Proteome of cattle soft palate epithelial multilayers 24 hours after foot-and-mouth disease virus infection (1 to 349 of 2444)

Primary epithelial cells from the bovine soft palate were grown at an air–liquid interface on culture inserts, where they form stratified squamous multilayers resembling the nasopharyngeal tissue in which the virus persists in carrier cattle. The multilayers were inoculated with a plaque-purified clone of foot-and-mouth disease virus serotype O, a picornavirus, at low multiplicity and harvested 24 hours later, during the acute phase of infection. Proteins were recovered from TRIzol lysates, separated by gel, digested and quantified by label-free spectral counting.

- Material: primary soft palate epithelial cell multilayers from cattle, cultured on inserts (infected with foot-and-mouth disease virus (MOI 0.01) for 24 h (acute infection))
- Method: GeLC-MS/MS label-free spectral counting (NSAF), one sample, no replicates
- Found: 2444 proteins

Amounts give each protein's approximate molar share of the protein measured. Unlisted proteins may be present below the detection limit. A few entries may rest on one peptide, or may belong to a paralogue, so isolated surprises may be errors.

1. P62803, Histone H4; 21000 ppm
2. VIM, Vimentin; 15000 ppm
3. GAPDH, Glyceraldehyde-3-phosphate dehydrogenase; 15000 ppm
4. ENSBTAP00000008132, Actin cytoplasmic 2 Actin cytoplasmic 2 N-terminally processed - UP P63258; 13000 ppm
5. ENSBTAP00000027308, histone cluster 1 H2B family member d - HGNC:4747; 9700 ppm
6. ENSBTAP00000033015, Ubiquitin-40S ribosomal protein S27a Ubiquitin 40S ribosomal protein S27a - UP P62992; 9200 ppm
7. YWHAE, 14-3-3 protein epsilon; 8300 ppm
8. ENSBTAP00000021456, keratin 5 - HGNC:6442; 7900 ppm
9. ANXA2, Annexin A2; 7700 ppm
10. ENSBTAP00000036252, keratin 14 - HGNC:6416; 7200 ppm
11. ENSBTAP00000028988, annexin A5 - HGNC:543; 7000 ppm
12. ENSBTAP00000019184, Hsap of 1: ribosomal protein L22 - HGNC:10315; 6600 ppm
13. YWHAZ, 14-3-3 protein zeta/delta; 6500 ppm
14. ENSBTAP00000009471, no description available; 6000 ppm
15. ENSBTAP00000003431, 40S ribosomal protein S18 - UP Q3T0R1; 5600 ppm
16. PPIA, Peptidyl-prolyl cis-trans isomerase A; 5200 ppm
17. ENSBTAP00000015883, heat shock protein beta-1 - Refseq NP_001020740; 5000 ppm
18. ENSBTAP00000041860, thioredoxin - HGNC:12435; 4800 ppm
19. ENSBTAP00000001948, tubulin alpha 1a - HGNC:20766; 4800 ppm
20. ENSBTAP00000005982, tropomyosin 4 - HGNC:12013; 4800 ppm
21. ENSBTAP00000022411, tyrosine 3-monooxygenase/tryptophan 5-monooxygenase activation protein beta - HGNC:12849; 4800 ppm
22. PRDX1, Peroxiredoxin-1; 4700 ppm
23. ENSBTAP00000008948, keratin 17 - HGNC:6427; 4700 ppm
24. ENSBTAP00000021256, annexin A1 - Refseq NP_786978; 4600 ppm
25. ENSBTAP00000017177, aldolase fructose-bisphosphate A - HGNC:414; 4500 ppm
26. MYL6, Myosin light polypeptide 6; 4400 ppm
27. ENSBTAP00000044619, pyruvate kinase muscle - HGNC:9021; 4400 ppm
28. VDAC1, Non-selective voltage-gated ion channel VDAC1; 4200 ppm
29. ISG15, Ubiquitin-like protein ISG15; 4100 ppm
30. HNRNPA2B1, Heterogeneous nuclear ribonucleoproteins A2/B1; 4000 ppm
31. LGALS1, Galectin-1; 4000 ppm
32. ENSBTAP00000023373, lamin - Refseq NP_001029225; 3900 ppm
33. ENSBTAP00000002033, Heterogeneous nuclear ribonucleoprotein A1 Heterogeneous nuclear ribonucleoprotein A1 N-terminally p; 3800 ppm
34. ENSBTAP00000017251, Voltage-dependent anion-selective channel protein 2 - UP P68002; 3700 ppm
35. ENSBTAP00000026358, Triosephosphate isomerase - UP Q5E956; 3700 ppm
36. MYL9, Myosin regulatory light polypeptide 9; 3200 ppm
37. ENSBTAP00000025561, Protein S100-A4 - UP P35466; 3200 ppm
38. ENSBTAP00000024034, putative RNA-binding protein 3 isoform 2 - Refseq NP_001290409; 3200 ppm
39. PPIB, Peptidyl-prolyl cis-trans isomerase B; 3100 ppm
40. ENSBTAP00000005327, tyrosine 3-monooxygenase/tryptophan 5-monooxygenase activation protein gamma - HGNC:12852; 3000 ppm
41. TAGLN, Transgelin; 3000 ppm
42. SNRPD2, Small nuclear ribonucleoprotein Sm D2; 2900 ppm
43. CFL1, Cofilin-1; 2900 ppm
44. RPS4, Small ribosomal subunit protein eS4; 2900 ppm
45. ENSBTAP00000017839, enolase 1 - HGNC:3350; 2900 ppm
46. TUBB4B, Tubulin beta-4B chain; 2900 ppm
47. RPL23, Large ribosomal subunit protein uL14; 2800 ppm
48. PGAM1, Phosphoglycerate mutase 1; 2800 ppm
49. ENSBTAP00000040254, NADH-cytochrome b5 reductase 3 - Refseq NP_001096720; 2700 ppm
50. TAGLN2, Transgelin-2; 2700 ppm
51. RPS16, Small ribosomal subunit protein uS9; 2600 ppm
52. ENSBTAP00000019803, Calpain small subunit 1 - UP P13135; 2600 ppm
53. ENSBTAP00000013737, myosin-9 - Refseq NP_001179691; 2600 ppm
54. ENSBTAP00000006450, Keratin type I cytoskeletal 19 - UP P08728; 2600 ppm
55. RPS19, Small ribosomal subunit protein eS19; 2600 ppm
56. ENSBTAP00000002326, 60S acidic ribosomal protein P2 - UP P42899; 2500 ppm
57. ENSBTAP00000055632, 40S ribosomal protein S25 - UP Q56JX5; 2500 ppm
58. ENSBTAP00000014593, Pro-cathepsin H Cathepsin H mini chain Cathepsin H Cathepsin H heavy chain Cathepsin H light chain -; 2500 ppm
59. ENSBTAP00000009564, transferrin - HGNC:11740; 2500 ppm
60. ENSBTAP00000020452, 60S ribosomal protein L18 - UP Q5E973; 2400 ppm
61. ENSBTAP00000016346, Purine nucleoside phosphorylase - UP P55859; 2400 ppm
62. ENSBTAP00000017497, Heat shock cognate 71 kDa protein - UP P19120; 2400 ppm
63. ENSBTAP00000020326, 40S ribosomal protein S8 - Refseq NP_001020488; 2400 ppm
64. PRDX6, Peroxiredoxin-6; 2400 ppm
65. ENSBTAP00000015936, Retinol-binding protein 1 - UP P02694; 2300 ppm
66. TPM3, Tropomyosin alpha-3 chain; 2300 ppm
67. ENSBTAP00000044281, Histone H3.1 - UP P68432; 2300 ppm
68. ENSBTAP00000048183, 60S acidic ribosomal protein P0 - Refseq NP_001012700; 2300 ppm
69. ENSBTAP00000040280, Rho GDP-dissociation inhibitor 1 - UP P19803; 2300 ppm
70. ENSBTAP00000040479, Hsap of 1: ribosomal protein S14 - HGNC:10387; 2300 ppm
71. CAPZA1, F-actin-capping protein subunit alpha-1; 2200 ppm
72. ENSBTAP00000019318, Elongation factor 1-alpha 1 - UP P68103; 2100 ppm
73. RPS3A, Small ribosomal subunit protein eS1; 2100 ppm
74. ENSBTAP00000008225, Heat shock protein HSP 90-alpha - UP Q76LV2; 2100 ppm
75. ENSBTAP00000002616, Eukaryotic translation initiation factor 5A-1 - UP Q6EWQ7; 2100 ppm
76. NME2, Nucleoside diphosphate kinase B; 2000 ppm
77. CLIC1, Chloride intracellular channel protein 1; 2000 ppm
78. ENSBTAP00000000396, Hsap of 9: keratin 6A - HGNC:6443; 2000 ppm
79. SRSF1, Serine/arginine-rich splicing factor 1; 2000 ppm
80. CLIC4, Chloride intracellular channel protein 4; 1900 ppm
81. ENSBTAP00000026183, Bos taurus guanine nucleotide binding protein (G protein) beta polypeptide 2-like 1 (GNB2L1) mRNA. -; 1900 ppm
82. ENSBTAP00000016378, 60S ribosomal protein L26 - UP P61257; 1900 ppm
83. ENSBTAP00000010022, cathepsin D precursor - Refseq NP_001159993; 1900 ppm
84. ARF1, ADP-ribosylation factor 1; 1900 ppm
85. ENSBTAP00000013990, SH3 domain-binding glutamic acid-rich-like protein - Refseq NP_001030517; 1900 ppm
86. ENSBTAP00000001303, RAB10 member RAS oncogene family - HGNC:9759; 1800 ppm
87. ENSBTAP00000052296, Ubiquitin-conjugating enzyme E2 N - UP Q0P5K3; 1800 ppm
88. PSMA7, Proteasome subunit alpha type-7; 1800 ppm
89. ENSBTAP00000022854, protein disulfide isomerase family A member 3 - HGNC:4606; 1800 ppm
90. MSN, Moesin; 1700 ppm
91. HMGB1, High mobility group protein B1; 1700 ppm
92. ENSBTAP00000001463, Annexin A4 - UP P13214; 1700 ppm
93. ACTN1, Alpha-actinin-1; 1700 ppm
94. ENSBTAP00000051979, Bos taurus ribosomal protein S26 (RPS26) mRNA. - RefSeq mRNA NM_001015561; 1700 ppm
95. RPL24, Large ribosomal subunit protein eL24; 1700 ppm
96. ENSBTAP00000020363, no description available; 1600 ppm
97. FKBP1A, Peptidyl-prolyl cis-trans isomerase FKBP1A; 1600 ppm
98. ENSBTAP00000015996, Peroxiredoxin-2 - UP Q9BGI3; 1600 ppm
99. ATP5F1C, ATP synthase F(1) complex subunit gamma, mitochondrial; 1600 ppm
100. SERPINH1, Serpin H1; 1600 ppm
101. ENSBTAP00000026259, 60S ribosomal protein L31 - UP Q56JX3; 1600 ppm
102. ENSBTAP00000010381, serine carboxypeptidase 1 - HGNC:29507; 1600 ppm
103. LASP1, LIM and SH3 domain protein 1; 1600 ppm
104. ENSBTAP00000023094, nuclease-sensitive element-binding protein 1 - Refseq NP_777240; 1600 ppm
105. RPL9, Large ribosomal subunit protein uL6; 1600 ppm
106. RPS9, Small ribosomal subunit protein uS4; 1600 ppm
107. ENSBTAP00000014123, Histone H2A type 1 - UP P0C0S9; 1500 ppm
108. ENSBTAP00000000814, ribosomal protein S17 - HGNC:10397; 1500 ppm
109. ENSBTAP00000017710, ATP synthase subunit beta mitochondrial - UP P00829; 1500 ppm
110. ENSBTAP00000001108, keratin type II cytoskeletal 8 - Refseq NP_001028782; 1500 ppm
111. COX5A, Cytochrome c oxidase subunit 5A, mitochondrial; 1500 ppm
112. ENSBTAP00000006167, Alpha-2-macroglobulin - UP Q7SIH1; 1500 ppm
113. ENSBTAP00000031700, 60S ribosomal protein L28 - UP Q3T0L7; 1500 ppm
114. PGK1, Phosphoglycerate kinase 1; 1500 ppm
115. ARPC2, Actin-related protein 2/3 complex subunit 2; 1500 ppm
116. ENSBTAP00000031532, Ubiquitin-conjugating enzyme E2 variant 2 - UP Q3SZ43; 1500 ppm
117. YWHAQ, 14-3-3 protein theta; 1500 ppm
118. CAPZB, F-actin-capping protein subunit beta; 1500 ppm
119. ENSBTAP00000027379, B-cell receptor-associated protein 31 - HGNC:16695; 1500 ppm
120. CNN3, Calponin-3; 1500 ppm
121. ENSBTAP00000008569, superoxide dismutase - Refseq NP_963285; 1500 ppm
122. CAPG, Macrophage-capping protein; 1500 ppm
123. ENSBTAP00000029284, SUB1 homolog transcriptional regulator - HGNC:19985; 1500 ppm
124. ENSBTAP00000008621, Proteasome subunit alpha type-1 - UP Q3T0X5; 1400 ppm
125. ENSBTAP00000026826, 60S ribosomal protein L7 - UP Q58DT1; 1400 ppm
126. KRT71, Keratin, type II cytoskeletal 71; 1400 ppm
127. HSP90B1, Endoplasmin; 1400 ppm
128. ENSBTAP00000028520, proteasome activator subunit 1 - HGNC:9568; 1400 ppm
129. SFN, 14-3-3 protein sigma; 1400 ppm
130. ENSBTAP00000056536, ADP ribosylation factor 6 - HGNC:659; 1400 ppm
131. ENSBTAP00000024208, Hsap of 1: cystatin B - HGNC:2482; 1400 ppm
132. ENSBTAP00000019575, Ras-related protein Rap-1A - UP P62833; 1400 ppm
133. ANXA8, Annexin A8; 1400 ppm
134. CACYBP, Calcyclin-binding protein; 1400 ppm
135. RPL35, Large ribosomal subunit protein uL29; 1400 ppm
136. RPS15A, Small ribosomal subunit protein uS8; 1400 ppm
137. ENSBTAP00000009715, vesicle amine transport 1 - HGNC:16919; 1400 ppm
138. PFN1, Profilin-1; 1300 ppm
139. CAPZA2, F-actin-capping protein subunit alpha-2; 1300 ppm
140. ENSBTAP00000011447, L-lactate dehydrogenase A chain - UP P19858; 1300 ppm
141. CALM, Calmodulin; 1300 ppm
142. EEF1B, Elongation factor 1-beta; 1300 ppm
143. ENSBTAP00000018566, caldesmon 1 - HGNC:1441; 1300 ppm
144. ENSBTAP00000007943, prolyl 4-hydroxylase subunit beta - HGNC:8548; 1300 ppm
145. SRSF2, Serine/arginine-rich splicing factor 2; 1300 ppm
146. COX4I1, Cytochrome c oxidase subunit 4 isoform 1, mitochondrial; 1300 ppm
147. RPL35A, Large ribosomal subunit protein eL33; 1300 ppm
148. ENSBTAP00000002349, 60S ribosomal protein L36 - UP Q3T171; 1300 ppm
149. ENSBTAP00000015804, cytoskeleton associated protein 4 - HGNC:16991; 1300 ppm
150. ENSBTAP00000018185, Hsap of 16: keratin 34 - HGNC:6452; 1300 ppm
151. ENSBTAP00000044536, 60S ribosomal protein L13 - Refseq NP_001015543; 1300 ppm
152. RPS24, Small ribosomal subunit protein eS24; 1300 ppm
153. MYDGF, Myeloid-derived growth factor; 1300 ppm
154. H2AZ2, Histone H2A.V; 1300 ppm
155. ENSBTAP00000003259, ATP synthase H+ transporting mitochondrial F1 complex alpha subunit 1 cardiac muscle - HGNC:823; 1300 ppm
156. ATP6V1E1, V-type proton ATPase subunit E 1; 1200 ppm
157. RPL27, Large ribosomal subunit protein eL27; 1200 ppm
158. RPL12, Large ribosomal subunit protein uL11; 1200 ppm
159. LDHB, L-lactate dehydrogenase B chain; 1200 ppm
160. ENSBTAP00000017416, aldolase fructose-bisphosphate C - HGNC:418; 1200 ppm
161. RPS13, Small ribosomal subunit protein uS15; 1200 ppm
162. ENSBTAP00000001668, Hsap of 25: heterogeneous nuclear ribonucleoprotein C-like 3 - HGNC:51235; 1200 ppm
163. ENSBTAP00000028757, heterogeneous nuclear ribonucleoprotein A3 - Refseq NP_001192358; 1200 ppm
164. EIF4A1, Eukaryotic initiation factor 4A-I; 1200 ppm
165. HSPA5, Endoplasmic reticulum chaperone BiP; 1200 ppm
166. EIF2S1, Eukaryotic translation initiation factor 2 subunit 1; 1200 ppm
167. AKR1A1, Aldo-keto reductase family 1 member A1; 1200 ppm
168. PSME2, Proteasome activator complex subunit 2; 1200 ppm
169. AK2, Adenylate kinase 2, mitochondrial; 1200 ppm
170. ENSBTAP00000002626, 60S ribosomal protein L5 - UP Q58DW5; 1200 ppm
171. ENSBTAP00000002642, ribosomal protein L14 - HGNC:10305; 1200 ppm
172. ENSBTAP00000052671, stomatin - HGNC:3383; 1200 ppm
173. ENSBTAP00000009803, 60S ribosomal protein L10 - UP Q9XSI3; 1200 ppm
174. VPS26A, Vacuolar protein sorting-associated protein 26A; 1200 ppm
175. ENSBTAP00000026036, Hsap of 1: transcription elongation factor B subunit 2 - HGNC:11619; 1100 ppm
176. ENSBTAP00000013650, transaldolase 1 - HGNC:11559; 1100 ppm
177. ENSBTAP00000003962, 40S ribosomal protein S3 - UP Q3T169; 1100 ppm
178. ENSBTAP00000055431, heat shock protein family D (Hsp60) member 1 - HGNC:5261; 1100 ppm
179. YWHAH, 14-3-3 protein eta; 1100 ppm
180. ENSBTAP00000000796, glycoprotein nmb - HGNC:4462; 1100 ppm
181. SNX3, Sorting nexin-3; 1100 ppm
182. ENSBTAP00000005174, OTU deubiquitinase ubiquitin aldehyde binding 1 - HGNC:23077; 1100 ppm
183. NACA, Nascent polypeptide-associated complex subunit alpha; 1100 ppm
184. HDGF, Hepatoma-derived growth factor; 1100 ppm
185. ENSBTAP00000053644, vinculin - HGNC:12665; 1100 ppm
186. ASAH1, Acid ceramidase; 1100 ppm
187. ENSBTAP00000028188, Myosin-10 - UP Q27991; 1100 ppm
188. ENSBTAP00000035184, S-phase kinase-associated protein 1 - UP Q3ZCF3; 1100 ppm
189. PSMA3, Proteasome subunit alpha type-3; 1100 ppm
190. COTL1, Coactosin-like protein; 1100 ppm
191. ENSBTAP00000018910, 60S ribosomal protein L34 - Refseq NP_001193150; 1100 ppm
192. ENSBTAP00000003206, Ras-related protein Rab-11B - UP Q3MHP2; 1100 ppm
193. ERP29, Endoplasmic reticulum resident protein 29; 1100 ppm
194. RPSA, Small ribosomal subunit protein uS2; 1100 ppm
195. ENSBTAP00000019499, Elongation factor 1-delta - UP A5D989; 1100 ppm
196. ENSBTAP00000012773, proteasome subunit alpha type-6 - Refseq NP_001039427; 1100 ppm
197. TUBB5, Tubulin beta-5 chain; 1000 ppm
198. RPL7A, Large ribosomal subunit protein eL8; 1000 ppm
199. ENSBTAP00000030179, filamin-A - Refseq NP_001193443; 1000 ppm
200. ENSBTAP00000028712, 14 kDa phosphohistidine phosphatase - UP Q32PA4; 1000 ppm
201. ENSBTAP00000028556, Translocon-associated protein subunit delta - UP Q2TBX5; 1000 ppm
202. ENSBTAP00000004892, transketolase - HGNC:11834; 1000 ppm
203. RPS7, Small ribosomal subunit protein eS7; 1000 ppm
204. ENSBTAP00000054193, actin related protein 2/3 complex subunit 5 - HGNC:708; 1000 ppm
205. ENSBTAP00000017150, ADP ribosylation factor like GTPase 8B - HGNC:25564; 1000 ppm
206. ENSBTAP00000003377, Peptidyl-prolyl cis-trans isomerase FKBP3 - UP P26884; 1000 ppm
207. ENSBTAP00000013451, RAB7A member RAS oncogene family - HGNC:9788; 1000 ppm
208. ENSBTAP00000054846, Serpin A3-1 - UP Q9TTE1; 1000 ppm
209. ENSBTAP00000022227, RAB1A member RAS oncogene family - HGNC:9758; 1000 ppm
210. ENSBTAP00000017775, adenylyl cyclase-associated protein 1 - Refseq NP_001030182; 990 ppm
211. RPS10, Small ribosomal subunit protein eS10; 990 ppm
212. ENSBTAP00000006990, 40S ribosomal protein S6 - Refseq NP_001015548; 990 ppm
213. RPL17, Large ribosomal subunit protein uL22; 970 ppm
214. MX1, Interferon-induced GTP-binding protein Mx1; 970 ppm
215. STMN1, Stathmin; 970 ppm
216. ENSBTAP00000004272, milk fat globule-EGF factor 8 protein - HGNC:7036; 970 ppm
217. RPS20, Small ribosomal subunit protein uS10; 970 ppm
218. ENSBTAP00000006992, Rab GDP dissociation inhibitor beta - UP P50397; 960 ppm
219. ACTC1, Actin, alpha cardiac muscle 1; 960 ppm
220. ENSBTAP00000000086, GLI pathogenesis related 2 - HGNC:18007; 950 ppm
221. ENSBTAP00000025343, phospholipase B domain containing 2 - HGNC:27283; 940 ppm
222. ENSBTAP00000021045, microtubule associated protein 4 - HGNC:6862; 940 ppm
223. ENSBTAP00000014390, progesterone receptor membrane component 2 - HGNC:16089; 930 ppm
224. ENSBTAP00000042843, annexin A3 - HGNC:541; 930 ppm
225. ENSBTAP00000026715, malectin - HGNC:28973; 920 ppm
226. ENSBTAP00000028162, Heterogeneous nuclear ribonucleoprotein K - UP Q3T0D0; 920 ppm
227. ENSBTAP00000013082, Hsap of 1: aldo-keto reductase family 1 member B - HGNC:381; 920 ppm
228. ENSBTAP00000054012, histone cluster 1 H1 family member e - HGNC:4718; 920 ppm
229. ENSBTAP00000033386, GC vitamin D binding protein - HGNC:4187; 910 ppm
230. ENSBTAP00000029667, Hsap of 1: transmembrane p24 trafficking protein 2 - HGNC:16996; 910 ppm
231. ENSBTAP00000020148, S100 calcium binding protein A11 - HGNC:10488; 910 ppm
232. RPL8, Large ribosomal subunit protein uL2; 900 ppm
233. EEF2, Elongation factor 2; 900 ppm
234. ENSBTAP00000013354, apolipoprotein E - HGNC:613; 890 ppm
235. ENSBTAP00000024600, NADH dehydrogenase - Refseq NP_777244; 890 ppm
236. ENSBTAP00000027511, G protein subunit alpha i2 - HGNC:4385; 890 ppm
237. ENSBTAP00000007477, Hsap of 1: fibroblast growth factor 2 - HGNC:3676; 890 ppm
238. ENSBTAP00000019970, valosin containing protein - HGNC:12666; 890 ppm
239. ENSBTAP00000025963, 60S ribosomal protein L10a - UP Q5E9E6; 890 ppm
240. ENSBTAP00000020880, thioredoxin like 1 - HGNC:12436; 880 ppm
241. ENSBTAP00000026395, Adiponectin - UP Q3Y5Z3; 880 ppm
242. ENSBTAP00000021436, H2A histone family member Y - HGNC:4740; 870 ppm
243. ENSBTAP00000027850, 60S ribosomal protein L11 - UP Q3T087; 870 ppm
244. ENSBTAP00000049383, Poly(rC)-binding protein 1 - UP Q5E9A3; 870 ppm
245. ENSBTAP00000019719, Annexin A6 - UP P79134; 860 ppm
246. ENSBTAP00000023581, carbonic anhydrase 2 - Refseq NP_848667; 860 ppm
247. ENSBTAP00000019639, interferon stimulated exonuclease gene 20 - HGNC:6130; 860 ppm
248. ENSBTAP00000014549, scavenger receptor class B member 2 - HGNC:1665; 850 ppm
249. LRRC59, Leucine-rich repeat-containing protein 59; 840 ppm
250. ENSBTAP00000036691, basic transcription factor 3 - HGNC:1125; 840 ppm
251. ENSBTAP00000019039, heterogeneous nuclear ribonucleoprotein H3 - Refseq NP_001193508; 830 ppm
252. ENSBTAP00000011576, Hsap of 4: serpin family A member 3 - HGNC:16; 830 ppm
253. ENSBTAP00000048506, no description available; 830 ppm
254. ENSBTAP00000056404, chromobox 1 - HGNC:1551; 830 ppm
255. ENSBTAP00000008744, ran-specific GTPase-activating protein - Refseq NP_001029758; 820 ppm
256. TPMT, Thiopurine S-methyltransferase; 820 ppm
257. ENSBTAP00000001988, keratin 18 - HGNC:6430; 800 ppm
258. PLS3, Plastin-3; 800 ppm
259. ENSBTAP00000022991, Hsap of 4: orosomucoid 2 - HGNC:8499; 790 ppm
260. RPS23, Small ribosomal subunit protein uS12; 790 ppm
261. ENSBTAP00000011559, heterogeneous nuclear ribonucleoprotein M - HGNC:5046; 790 ppm
262. ENSBTAP00000053553, polymerase I and transcript release factor - HGNC:9688; 790 ppm
263. ENSBTAP00000025691, Malate dehydrogenase cytoplasmic - UP Q3T145; 780 ppm
264. ENSBTAP00000049251, heterogeneous nuclear ribonucleoprotein D - HGNC:5036; 780 ppm
265. ENSBTAP00000026053, progesterone receptor membrane component 1 - HGNC:16090; 780 ppm
266. ENSBTAP00000021516, Keratin type II cytoskeletal 7 - UP Q29S21; 780 ppm
267. ENSBTAP00000005713, serpin family C member 1 - HGNC:775; 780 ppm
268. ENSBTAP00000012454, malate dehydrogenase mitochondrial - Refseq NP_001013605; 770 ppm
269. ENSBTAP00000026694, RAS like proto-oncogene B - HGNC:9840; 770 ppm
270. ENSBTAP00000010451, major vault protein - HGNC:7531; 760 ppm
271. ENSBTAP00000020111, calreticulin - HGNC:1455; 750 ppm
272. MAGOH, Protein mago nashi homolog; 750 ppm
273. ENSBTAP00000022210, clathrin heavy chain 1 - Refseq NP_776448; 750 ppm
274. SRSF3, Serine/arginine-rich splicing factor 3; 730 ppm
275. ENSBTAP00000003559, apurinic/apyrimidinic endodeoxyribonuclease 1 - HGNC:587; 730 ppm
276. ENSBTAP00000002045, LDLR chaperone MESD - UP Q3T0U1; 730 ppm
277. ENSBTAP00000046293, lysosomal associated membrane protein 2 - HGNC:6501; 720 ppm
278. EIF3I, Eukaryotic translation initiation factor 3 subunit I; 720 ppm
279. ENSBTAP00000017366, IQ motif containing GTPase activating protein 1 - HGNC:6110; 720 ppm
280. ENSBTAP00000055793, Interleukin-18 - UP Q9TU73; 710 ppm
281. ENSBTAP00000001034, heat shock protein HSP 90-beta - Refseq NP_001073105; 710 ppm
282. ENSBTAP00000013889, Flavin reductase (NADPH) - UP P52556; 710 ppm
283. SBDS, Ribosome maturation protein SBDS; 710 ppm
284. ENSBTAP00000004879, sterol carrier protein 2 - HGNC:10606; 710 ppm
285. ENSBTAP00000032642, Serine/threonine-protein phosphatase 2A activator - UP Q2KJ44; 710 ppm
286. ENSBTAP00000026871, Ubiquitin-conjugating enzyme E2 K - UP P61085; 710 ppm
287. ENSBTAP00000012508, alpha-N-acetylgalactosaminidase - HGNC:7631; 700 ppm
288. SSR1, Translocon-associated protein subunit alpha; 700 ppm
289. EFHD2, EF-hand domain-containing protein D2; 700 ppm
290. HSPA9, Stress-70 protein, mitochondrial; 690 ppm
291. ENSBTAP00000018691, Voltage-dependent anion-selective channel protein 3 - UP Q9MZ13; 690 ppm
292. TMED9, Transmembrane emp24 domain-containing protein 9; 690 ppm
293. ENSBTAP00000041259, Glia maturation factor beta - UP P60984; 690 ppm
294. DPYSL2, Dihydropyrimidinase-related protein 2; 690 ppm
295. ENSBTAP00000014091, dihydropyrimidinase like 3 - HGNC:3015; 690 ppm
296. ACTR2, Actin-related protein 2; 680 ppm
297. ENSBTAP00000018307, no description available; 680 ppm
298. ENSBTAP00000010674, CD99 molecule - HGNC:7082; 680 ppm
299. ENSBTAP00000014520, single stranded DNA binding protein 1 - HGNC:11317; 680 ppm
300. ENSBTAP00000023218, glucosamine (N-acetyl)-6-sulfatase - HGNC:4422; 670 ppm
301. ENSBTAP00000013796, proliferation-associated 2G4 - HGNC:8550; 670 ppm
302. SAE1, SUMO-activating enzyme subunit 1; 670 ppm
303. ENSBTAP00000017158, Cellular retinoic acid-binding protein 1 - UP P62964; 670 ppm
304. ENSBTAP00000023627, Glutathione S-transferase Mu 1 - UP Q9N0V4; 660 ppm
305. ENSBTAP00000008386, Glucose-6-phosphate isomerase - UP Q3ZBD7; 660 ppm
306. ENSBTAP00000042249, glioblastoma amplified sequence - HGNC:4179; 660 ppm
307. ENSBTAP00000046390, transmembrane p24 trafficking protein 7 - HGNC:24253; 650 ppm
308. ENSBTAP00000044368, 3-oxoacid CoA-transferase 1 - HGNC:8527; 650 ppm
309. ENSBTAP00000002508, protein disulfide-isomerase A6 precursor - Refseq NP_001193274; 650 ppm
310. WARS1, Tryptophan--tRNA ligase, cytoplasmic; 650 ppm
311. GOT2, Aspartate aminotransferase, mitochondrial; 650 ppm
312. ENSBTAP00000056127, reticulocalbin-1 precursor - Refseq NP_001096691; 650 ppm
313. PSMA4, Proteasome subunit alpha type-4; 650 ppm
314. MARCKS, Myristoylated alanine-rich C-kinase substrate; 650 ppm
315. ENSBTAP00000007438, synaptosome associated protein 23 - HGNC:11131; 650 ppm
316. UGP2, UTP--glucose-1-phosphate uridylyltransferase; 640 ppm
317. ENSBTAP00000042398, programmed cell death 10 - HGNC:8761; 640 ppm
318. ENSBTAP00000004188, 60S ribosomal protein L3 - UP P39872; 640 ppm
319. ENSBTAP00000004615, Glutathione S-transferase P - UP P28801; 640 ppm
320. ENSBTAP00000039209, Ras suppressor protein 1 - UP Q5E9C0; 640 ppm
321. ENSBTAP00000056163, no description available; 640 ppm
322. ENSBTAP00000012929, no description available; 630 ppm
323. ENSBTAP00000047327, Bos taurus acid phosphatase 1 soluble (ACP1) mRNA. - RefSeq mRNA NM_173978; 630 ppm
324. ENSBTAP00000041650, general transcription factor IIB - HGNC:4648; 630 ppm
325. VAPB, Vesicle-associated membrane protein-associated protein B; 630 ppm
326. SRP14, Signal recognition particle 14 kDa protein; 630 ppm
327. ENSBTAP00000030120, no description available; 630 ppm
328. ENSBTAP00000029256, chromosome 14 open reading frame 166 - HGNC:23169; 630 ppm
329. PDXK, Pyridoxal kinase; 630 ppm
330. ENSBTAP00000018701, inter-alpha-trypsin inhibitor heavy chain 2 - HGNC:6167; 620 ppm
331. ENSBTAP00000030039, Protein FAM3C - UP A5PKI3; 620 ppm
332. ENSBTAP00000010366, interferon induced protein with tetratricopeptide repeats 1 - HGNC:5407; 620 ppm
333. RPL19, Large ribosomal subunit protein eL19; 620 ppm
334. ENSBTAP00000022782, protein disulfide isomerase family A member 4 - HGNC:30167; 620 ppm
335. TRA2B, Transformer-2 protein homolog beta; 620 ppm
336. RSAD2, S-adenosylmethionine-dependent nucleotide dehydratase RSAD2; 610 ppm
337. ENSBTAP00000027913, protein SET - Refseq NP_001033653; 610 ppm
338. ENSBTAP00000055741, Hsap of 1: bone marrow stromal cell antigen 2 - HGNC:1119; 610 ppm
339. ENSBTAP00000046975, GTP-binding nuclear protein Ran - Refseq NP_001029877; 610 ppm
340. ENSBTAP00000045533, Hsap of 4: methylthioadenosine phosphorylase - HGNC:7413; 600 ppm
341. ENSBTAP00000010351, signal transducer and activator of transcription 1-alpha/beta - Refseq NP_001071368; 600 ppm
342. ENSBTAP00000026534, Hsap of 9: gelsolin - HGNC:4620; 600 ppm
343. ENSBTAP00000035448, Ubiquitin carboxyl-terminal hydrolase isozyme L3 - UP Q2TBG8; 600 ppm
344. ENSBTAP00000021529, Hsap of 1: nucleolin - HGNC:7667; 600 ppm
345. ENSBTAP00000007616, phosphoprotein enriched in astrocytes 15 - HGNC:8822; 590 ppm
346. RAP1B, Ras-related protein Rap-1b; 590 ppm
347. ENSBTAP00000012544, 40S ribosomal protein S2 - UP O18789; 590 ppm
348. ENSBTAP00000004410, actin-related protein 3 - Refseq NP_776651; 590 ppm
349. ENSBTAP00000026582, UMP-CMP kinase - UP Q2KIW9; 590 ppm

Keratins 5, 14 and 17, which mark basal and proliferating cells of stratified squamous epithelia, rank high alongside annexins, glycolytic enzymes and ribosomal proteins. However, vimentin outranks every keratin, and transgelin, myosin light chain 9 and S100A4 are also prominent, suggesting fibroblast-like cells or a mesenchymal shift in the primary culture. The interferon-induced ubiquitin-like protein ISG15 is already among the more abundant proteins, in keeping with a strong antiviral response. The cultures were repeatedly washed with medium containing fetal calf serum, so some bovine serum proteins may be carried over into the lysates. Values are normalized spectral abundance factors, each protein's share of all detected spectra, not absolute amounts. The replicates are cultures derived from a single animal.